# der – GTPase Der in Yersinia pestis [Q8ZCT9]

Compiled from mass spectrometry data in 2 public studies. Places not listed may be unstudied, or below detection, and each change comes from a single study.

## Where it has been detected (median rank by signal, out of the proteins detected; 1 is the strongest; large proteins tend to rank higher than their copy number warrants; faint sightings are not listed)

  cultured cells; #250 of 1600 (1 study)
  flea proventriculus (Yersinia pestis with Xenopsylla cheopis); #860 of 1300 (1 study)

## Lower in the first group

  hdfR deletion vs wild type, grown at 37 °C, in Yersinia pestis KIM10+ grown in LB broth at 37 °C to mid-exponential phase: 1.6× (n=5)